== Chaetomium thermophilum CTHT_0054940 fumarate reductase (NADH) [G0SBV6] ==

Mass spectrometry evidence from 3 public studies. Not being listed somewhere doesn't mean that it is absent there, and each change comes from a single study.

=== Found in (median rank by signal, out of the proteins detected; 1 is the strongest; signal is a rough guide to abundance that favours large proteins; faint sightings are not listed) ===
  mycelium — #110 of 3700 (1 study)
  cultured cells — #370 of 5000 (1 study)

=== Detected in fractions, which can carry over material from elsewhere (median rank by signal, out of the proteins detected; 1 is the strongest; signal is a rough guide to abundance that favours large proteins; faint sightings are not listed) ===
  cultured cells, high-molecular-weight SEC fractions — #170 of 3000 (1 study)